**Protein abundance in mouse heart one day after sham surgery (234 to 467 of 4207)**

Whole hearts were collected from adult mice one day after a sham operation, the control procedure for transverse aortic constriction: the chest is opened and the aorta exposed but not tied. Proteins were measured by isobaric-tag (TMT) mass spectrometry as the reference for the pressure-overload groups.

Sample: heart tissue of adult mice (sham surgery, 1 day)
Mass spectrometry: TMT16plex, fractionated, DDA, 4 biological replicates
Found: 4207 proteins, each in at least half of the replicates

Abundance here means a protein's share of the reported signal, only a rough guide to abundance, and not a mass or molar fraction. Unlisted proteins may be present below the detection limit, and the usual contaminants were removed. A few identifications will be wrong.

NADH dehydrogenase [ubiquinone] iron-sulfur protein 4, mitochondrial (Ndufs4) [Q9CXZ1]: 0.074%; Peptidyl-prolyl cis-trans isomerase A (Ppia) [P17742]: 0.074%; CDGSH iron-sulfur domain-containing protein 1 (Cisd1) [Q91WS0]: 0.074%; NADH dehydrogenase [ubiquinone] 1 alpha subcomplex subunit 2 (Ndufa2) [Q9CQ75]: 0.073%; Tropomodulin-1 (Tmod1) [P49813]: 0.072%; Junction plakoglobin (Jup) [Q02257]: 0.072%; Hexokinase-2 (Hk2) [O08528]: 0.072%; Laminin subunit beta-2 (Lamb2) [Q61292]: 0.072%; Cytochrome b-c1 complex subunit 8 (Uqcrq) [Q9CQ69]: 0.072%; Tubulin alpha-4A chain (Tuba4a) [P68368]: 0.071%; NADH dehydrogenase [ubiquinone] 1 alpha subcomplex subunit 12 (Ndufa12) [Q7TMF3]: 0.07%; EH domain-containing protein 4 (Ehd4) [Q9EQP2]: 0.07%; ADP-ribose glycohydrolase MACROD1 (Macrod1) [Q922B1]: 0.07%; Acyl-coenzyme A thioesterase 2, mitochondrial (Acot2) [Q9QYR9]: 0.07%; Striated muscle-specific serine/threonine-protein kinase (Speg) [Q62407]: 0.07%; NADH dehydrogenase [ubiquinone] 1 beta subcomplex subunit 6 (Ndufb6) [Q3UIU2]: 0.069%; NADH dehydrogenase [ubiquinone] flavoprotein 2, mitochondrial (Ndufv2) [Q9D6J6]: 0.069%; Sorting and assembly machinery component 50 homolog (Samm50) [Q8BGH2]: 0.069%; Acyl-CoA-binding protein (Dbi) [P31786]: 0.069%.
Methanethiol oxidase (Selenbp1) [P17563]: 0.068%; WD repeat-containing protein 1 (Wdr1) [O88342]: 0.068%; Apolipoprotein A-I (Apoa1) [Q00623]: 0.068%; 3-hydroxyisobutyryl-CoA hydrolase, mitochondrial (Hibch) [Q8QZS1]: 0.067%; Glutathione S-transferase P 1 (Gstp1) [P19157]: 0.067%; Branched-chain-amino-acid aminotransferase, mitochondrial (Bcat2) [O35855]: 0.067%; Electrogenic aspartate/glutamate antiporter SLC25A13, mitochondrial (Slc25a13) [Q9QXX4]: 0.067%; Dynamin-like GTPase OPA1, mitochondrial (Opa1) [P58281]: 0.067%; Mitochondrial 2-oxoglutarate/malate carrier protein (Slc25a11) [Q9CR62]: 0.067%; Methylcrotonoyl-CoA carboxylase subunit alpha, mitochondrial (Mccc1) [Q99MR8]: 0.066%; ATP synthase F(1) complex subunit epsilon, mitochondrial (Atp5f1e) [P56382]: 0.065%; Nebulin-related-anchoring protein (Nrap) [Q80XB4]: 0.065%; NADH dehydrogenase [ubiquinone] 1 beta subcomplex subunit 3 (Ndufb3) [Q9CQZ6]: 0.064%; Catenin alpha-1 (Ctnna1) [P26231]: 0.064%; Heat shock 70 kDa protein 4 (Hspa4) [Q61316]: 0.063%; Alpha-ketoglutarate dehydrogenase component 4 (Kgd4) [Q9CQX8]: 0.061%; Histone H3.1 (H3c1) [P68433]: 0.061%; Annexin A2 (Anxa2) [P07356]: 0.061%; Nidogen-1 (Nid1) [P10493]: 0.06%.
Cofilin-1 (Cfl1) [P18760]: 0.06%; ATP synthase F(0) complex subunit k, mitochondrial (Atp5mk) [Q78IK2]: 0.06%; Protein-glutamine gamma-glutamyltransferase 2 (Tgm2) [P21981]: 0.06%; Mitochondrial inner membrane m-AAA protease component AFG3L2 (Afg3l2) [Q8JZQ2]: 0.059%; Calsequestrin-2 (Casq2) [O09161]: 0.058%; GTP:AMP phosphotransferase AK3, mitochondrial (Ak3) [Q9WTP7]: 0.058%; EH domain-containing protein 2 (Ehd2) [Q8BH64]: 0.058%; Exportin-4 (Xpo4) [Q9ESJ0]: 0.058%; Protein disulfide-isomerase A3 (Pdia3) [P27773]: 0.057%; Vesicle-associated membrane protein-associated protein B (Vapb) [Q9QY76]: 0.057%; Caveolae-associated protein 2 (Cavin2) [Q63918]: 0.056%; 14-3-3 protein epsilon (Ywhae) [P62259]: 0.056%; Fibrinogen alpha chain (Fga) [E9PV24]: 0.056%; ATP synthase peripheral stalk subunit F6, mitochondrial (Atp5pf) [P97450]: 0.056%; Acyl-Coenzyme A dehydrogenase family, member 12 (Acad12) [D3Z7X0]: 0.056%; Phosphatidylethanolamine-binding protein 1 (Pebp1) [P70296]: 0.055%; ATP synthase F(0) complex subunit e, mitochondrial (Atp5me) [Q06185]: 0.055%; Protein unc-45 homolog B (Unc45b) [Q8CGY6]: 0.054%; Beta-actin-like protein 2 (Actbl2) [Q8BFZ3]: 0.054%.
Vitamin D-binding protein (Gc) [P21614]: 0.053%; NADH dehydrogenase [ubiquinone] 1 beta subcomplex subunit 9 (Ndufb9) [Q9CQJ8]: 0.053%; Adenosine 5'-monophosphoramidase HINT2 (Hint2) [Q9D0S9]: 0.053%; Glycerol-3-phosphate dehydrogenase [NAD(+)], cytoplasmic (Gpd1) [P13707]: 0.052%; Actin, alpha skeletal muscle (Acta1) [P68134]: 0.052%; Stress-induced-phosphoprotein 1 (Stip1) [Q60864]: 0.052%; Inactive ADP-ribosyltransferase ARH2 (Adprhl1) [Q8BGK2]: 0.052%; Alpha-2-HS-glycoprotein (Ahsg) [P29699]: 0.052%; Enoyl-CoA delta isomerase 2 (Eci2) [Q9WUR2]: 0.052%; NADH dehydrogenase [ubiquinone] iron-sulfur protein 8, mitochondrial (Ndufs8) [Q8K3J1]: 0.051%; oxoglutarate dehydrogenase (succinyl-transferring) (Ogdhl) [E9Q7L0]: 0.051%; Protein phosphatase 1 regulatory subunit 12B (Ppp1r12b) [Q8BG95]: 0.051%; Xin actin-binding repeat-containing protein 2 (Xirp2) [Q4U4S6]: 0.051%; Fibrinogen beta chain (Fgb) [Q8K0E8]: 0.051%; Glutamate dehydrogenase 1, mitochondrial (Glud1) [P26443]: 0.05%; Peptidyl-prolyl cis-trans isomerase FKBP3 (Fkbp3) [Q62446]: 0.05%; NAD-dependent protein deacylase sirtuin-5, mitochondrial (Sirt5) [Q8K2C6]: 0.049%; Superoxide dismutase [Mn], mitochondrial (Sod2) [P09671]: 0.049%; Talin-2 (Tln2) [Q71LX4]: 0.049%.
[Pyruvate dehydrogenase (acetyl-transferring)] kinase isozyme 2, mitochondrial (Pdk2) [Q9JK42]: 0.049%; NADH dehydrogenase [ubiquinone] 1 beta subcomplex subunit 11, mitochondrial (Ndufb11) [O09111]: 0.049%; Atypical kinase COQ8A, mitochondrial (Coq8a) [Q60936]: 0.048%; Mitochondrial carrier homolog 2 (Mtch2) [Q791V5]: 0.048%; High mobility group protein B1 (Hmgb1) [P63158]: 0.048%; Cytochrome c oxidase subunit 7B, mitochondrial (Cox7b) [P56393]: 0.048%; Catalase (Cat) [P24270]: 0.048%; Citramalyl-CoA lyase, mitochondrial (Clybl) [Q8R4N0]: 0.048%; Methylmalonyl-CoA mutase, mitochondrial (Mmut) [P16332]: 0.048%; Synaptopodin-2 (Synpo2) [Q91YE8]: 0.047%; Adenylate kinase 2, mitochondrial (Ak2) [Q9WTP6]: 0.047%; Guanine nucleotide-binding protein G(I)/G(S)/G(O) subunit gamma-5 (Gng5) [Q80SZ7]: 0.047%; Collagen alpha-2(VI) chain (Col6a2) [Q02788]: 0.047%; Mitochondrial proton/calcium exchanger protein (Letm1) [Q9Z2I0]: 0.046%; Cofilin-2 (Cfl2) [P45591]: 0.046%; Synaptopodin 2-like protein (Synpo2l) [Q8BWB1]: 0.046%; Lipoprotein lipase (Lpl) [P11152]: 0.046%; S-formylglutathione hydrolase (Esd) [Q9R0P3]: 0.046%; T-complex protein 1 subunit theta (Cct8) [P42932]: 0.046%.
Inter alpha-trypsin inhibitor, heavy chain 4 (Itih4) [A6X935]: 0.045%; Four and a half LIM domains protein 1 (Fhl1) [P97447]: 0.045%; Receptor expression-enhancing protein 5 (Reep5) [Q60870]: 0.045%; Glutathione S-transferase A4 (Gsta4) [P24472]: 0.045%; Adenosine kinase (Adk) [P55264]: 0.045%; Cullin-associated NEDD8-dissociated protein 2 (Cand2) [Q6ZQ73]: 0.045%; Translational activator of cytochrome c oxidase 1 (Taco1) [Q8K0Z7]: 0.044%; Sodium/potassium-transporting ATPase subunit alpha-2 (Atp1a2) [Q6PIE5]: 0.044%; Cardiomyopathy-associated protein 5 (Cmya5) [Q70KF4]: 0.044%; Cadherin-13 (Cdh13) [Q9WTR5]: 0.043%; Heterogeneous nuclear ribonucleoprotein K (Hnrnpk) [P61979]: 0.043%; Ubiquitin-ribosomal protein eL40 fusion protein (Uba52) [P62984]: 0.043%; LIM domain only 7 (Lmo7) [E9PYF4]: 0.043%; Succinate-semialdehyde dehydrogenase, mitochondrial (Aldh5a1) [Q8BWF0]: 0.043%; Nucleophosmin (Npm1) [Q61937]: 0.043%; Isocitrate dehydrogenase [NADP] cytoplasmic (Idh1) [O88844]: 0.041%; Radixin (Rdx) [P26043]: 0.041%; Cytochrome b-c1 complex subunit 6, mitochondrial (Uqcrh) [P99028]: 0.041%; Serine hydrolase BPHL (Bphl) [Q8R164]: 0.041%.
Kininogen-1 (Kng1) [O08677]: 0.041%; Haptoglobin (Hp) [Q61646]: 0.041%; Histone H4 (H4c1) [P62806]: 0.041%; Destrin (Dstn) [Q9R0P5]: 0.041%; Short/branched chain specific acyl-CoA dehydrogenase, mitochondrial (Acadsb) [Q9DBL1]: 0.04%; Methylcrotonoyl-CoA carboxylase beta chain, mitochondrial (Mccc2) [Q3ULD5]: 0.04%; Isoleucine--tRNA ligase, mitochondrial (Iars2) [Q8BIJ6]: 0.04%; Histone H2A type 1-B (H2ac4) [C0HKE1]: 0.04%; Acylphosphatase-2 (Acyp2) [P56375]: 0.04%; Heat shock protein beta-1 (Hspb1) [P14602]: 0.04%; Ornithine aminotransferase, mitochondrial (Oat) [P29758]: 0.04%; MICOS complex subunit Mic27 (Apool) [Q78IK4]: 0.04%; Clathrin heavy chain 1 (Cltc) [Q68FD5]: 0.04%; Lactoylglutathione lyase (Glo1) [Q9CPU0]: 0.039%; Heat shock protein 75 kDa, mitochondrial (Trap1) [Q9CQN1]: 0.039%; Hemopexin (Hpx) [Q91X72]: 0.039%; Dynamin-1-like protein (Dnm1l) [Q8K1M6]: 0.039%; Calpastatin (Cast) [P51125]: 0.039%; Lipoamide acyltransferase component of branched-chain alpha-keto acid dehydrogenase complex, mitochondrial (Dbt) [P53395]: 0.039%.
Small ribosomal subunit protein uS3 (Rps3) [P62908]: 0.038%; ATPase inhibitor, mitochondrial (Atp5if1) [O35143]: 0.038%; Mitochondrial import inner membrane translocase subunit TIM44 (Timm44) [O35857]: 0.038%; Fibronectin (Fn1) [P11276]: 0.037%; 14-3-3 protein gamma (Ywhag) [P61982]: 0.037%; 3-hydroxyisobutyrate dehydrogenase, mitochondrial (Hibadh) [Q99L13]: 0.037%; Collagen alpha-1(VI) chain (Col6a1) [Q04857]: 0.037%; Programmed cell death 6-interacting protein (Pdcd6ip) [Q9WU78]: 0.037%; GrpE protein homolog 1, mitochondrial (Grpel1) [Q99LP6]: 0.036%; Mitochondrial pyruvate carrier 1 (Mpc1) [P63030]: 0.036%; Glutathione S-transferase kappa 1 (Gstk1) [Q9DCM2]: 0.036%; Laminin subunit alpha-4 (Lama4) [P97927]: 0.036%; Alcohol dehydrogenase class-3 (Adh5) [P28474]: 0.036%; ATPase family AAA domain-containing protein 3A (Atad3a) [Q925I1]: 0.036%; Rab GDP dissociation inhibitor alpha (Gdi1) [P50396]: 0.036%; Transaldolase (Taldo1) [Q93092]: 0.035%; Transgelin-2 (Tagln2) [Q9WVA4]: 0.035%; Small ribosomal subunit protein uS10 (Rps20) [P60867]: 0.034%; Synaptopodin (Synpo) [Q8CC35]: 0.034%.
Nexilin (Nexn) [Q7TPW1]: 0.034%; Ras-related protein Rab-7a (Rab7a) [P51150]: 0.034%; Filamin-B (Flnb) [Q80X90]: 0.034%; NADP-dependent malic enzyme, mitochondrial (Me3) [Q8BMF3]: 0.034%; PDZ and LIM domain protein 1 (Pdlim1) [O70400]: 0.034%; Serine/threonine-protein phosphatase 2A 65 kDa regulatory subunit A alpha isoform (Ppp2r1a) [Q76MZ3]: 0.034%; Small ribosomal subunit protein eS1 (Rps3a) [P97351]: 0.034%; T-complex protein 1 subunit eta (Cct7) [P80313]: 0.033%; Lamin-B1 (Lmnb1) [P14733]: 0.033%; Dihydropyrimidinase-related protein 2 (Dpysl2) [O08553]: 0.033%; 3-oxoacyl-[acyl-carrier-protein] reductase (Cbr4) [Q91VT4]: 0.033%; NADH dehydrogenase [ubiquinone] iron-sulfur protein 6, mitochondrial (Ndufs6) [P52503]: 0.033%; Microtubule-associated protein tau (Mapt) [P10637]: 0.033%; Tensin-1 (Tns1) [E9Q0S6]: 0.033%; CDGSH iron-sulfur domain-containing protein 3, mitochondrial (Cisd3) [B1AR13]: 0.033%; Endoplasmin (Hsp90b1) [P08113]: 0.032%; Adenylosuccinate synthetase isozyme 1 (Adss1) [P28650]: 0.032%; Protein FAM162A (Fam162a) [Q9D6U8]: 0.032%; Myosin-14 (Myh14) [Q6URW6]: 0.032%.
Caveolae-associated protein 4 (Cavin4) [A2AMM0]: 0.032%; Probable ATP-dependent RNA helicase DDX5 (Ddx5) [Q61656]: 0.032%; Amine oxidase [flavin-containing] B (Maob) [Q8BW75]: 0.032%; Delta-sarcoglycan (Sgcd) [P82347]: 0.032%; Poly(rC)-binding protein 1 (Pcbp1) [P60335]: 0.032%; Fibrinogen gamma chain (Fgg) [Q8VCM7]: 0.031%; 6-phosphogluconolactonase (Pgls) [Q9CQ60]: 0.031%; Xin actin-binding repeat-containing protein 1 (Xirp1) [O70373]: 0.031%; Lumican (Lum) [P51885]: 0.031%; Transthyretin (Ttr) [P07309]: 0.031%; Integrin beta-1 (Itgb1) [P09055]: 0.031%; Caveolin-1 (Cav1) [P49817]: 0.031%; F-actin-capping protein subunit alpha-2 (Capza2) [P47754]: 0.03%; Heat shock protein beta-7 (Hspb7) [P35385]: 0.03%; Large ribosomal subunit protein uL11 (Rpl12) [P35979]: 0.03%; Alpha-actinin-4 (Actn4) [P57780]: 0.03%; Heterogeneous nuclear ribonucleoprotein L (Hnrnpl) [Q8R081]: 0.03%; Transcription factor A, mitochondrial (Tfam) [P40630]: 0.03%; EH domain-containing protein 1 (Ehd1) [Q9WVK4]: 0.03%.
Bifunctional glutamate/proline--tRNA ligase (Eprs1) [Q8CGC7]: 0.03%; Dystrobrevin alpha (Dtna) [Q9D2N4]: 0.03%; Ras-related C3 botulinum toxin substrate 1 (Rac1) [P63001]: 0.03%; D-beta-hydroxybutyrate dehydrogenase, mitochondrial (Bdh1) [Q80XN0]: 0.029%; Serpin H1 (Serpinh1) [P19324]: 0.029%; cAMP-dependent protein kinase type I-alpha regulatory subunit (Prkar1a) [Q9DBC7]: 0.029%; Ankyrin-2 (Ank2) [Q8C8R3]: 0.029%; Junctophilin-2 (Jph2) [Q9ET78]: 0.029%; Sterol carrier protein 2 (Scp2) [P32020]: 0.029%; Inorganic pyrophosphatase 2, mitochondrial (Ppa2) [Q91VM9]: 0.029%; Glutathione S-transferase Mu 1 (Gstm1) [P10649]: 0.029%; Large ribosomal subunit protein uL11m (Mrpl11) [Q9CQF0]: 0.029%; 3-ketoacyl-CoA thiolase A, peroxisomal (Acaa1a) [Q921H8]: 0.029%; Ribosome-binding protein 1 (Rrbp1) [Q99PL5]: 0.029%; Mitochondrial carnitine/acylcarnitine carrier protein (Slc25a20) [Q9Z2Z6]: 0.029%; Aldo-keto reductase family 1, member B10 (aldose reductase) (Akr1b10) [G5E895]: 0.029%; Supervillin (Svil) [Q8K4L3]: 0.029%; Large ribosomal subunit protein uL1 (Rpl10a) [P53026]: 0.029%; Endonuclease G, mitochondrial (Endog) [O08600]: 0.029%.
T-complex protein 1 subunit gamma (Cct3) [P80318]: 0.028%; BAG family molecular chaperone regulator 3 (Bag3) [Q9JLV1]: 0.028%; Large ribosomal subunit protein uL2 (Rpl8) [P62918]: 0.028%; Kinesin-1 heavy chain (Kif5b) [Q61768]: 0.028%; Polyadenylate-binding protein (Pabpc4) [Q6PHQ9]: 0.028%; Calreticulin (Calr) [P14211]: 0.028%; Metaxin-2 (Mtx2) [O88441]: 0.028%; Elongation factor G, mitochondrial (Gfm1) [Q8K0D5]: 0.028%; 14-3-3 protein zeta/delta (Ywhaz) [P63101]: 0.028%; Mitochondrial pyruvate carrier 2 (Mpc2) [Q9D023]: 0.028%; Kinectin (Ktn1) [Q61595]: 0.028%; Mitochondrial potassium channel ATP-binding subunit (Abcb8) [Q9CXJ4]: 0.028%; Mitochondrial fission process protein 1 (Mtfp1) [Q9CRB8]: 0.028%; D-glutamate cyclase, mitochondrial (Dglucy) [Q8BH86]: 0.027%; 26S proteasome non-ATPase regulatory subunit 1 (Psmd1) [Q3TXS7]: 0.027%; T-complex protein 1 subunit epsilon (Cct5) [P80316]: 0.027%; Aflatoxin B1 aldehyde reductase member 2 (Akr7a2) [Q8CG76]: 0.027%; F-actin-capping protein subunit beta (Capzb) [P47757]: 0.027%; GTP-binding nuclear protein Ran (Ran) [P62827]: 0.027%.
Hydroxymethylglutaryl-CoA lyase, mitochondrial (Hmgcl) [P38060]: 0.027%; Elongation factor 1-delta (Eef1d) [P57776]: 0.027%; Glutaryl-CoA dehydrogenase, mitochondrial (Gcdh) [Q60759]: 0.027%; T-complex protein 1 subunit zeta (Cct6a) [P80317]: 0.027%; CAP-Gly domain-containing linker protein 1 (Clip1) [Q922J3]: 0.027%; Bifunctional phosphoribosylaminoimidazole carboxylase/phosphoribosylaminoimidazole succinocarboxamide synthetase (Paics) [Q9DCL9]: 0.027%.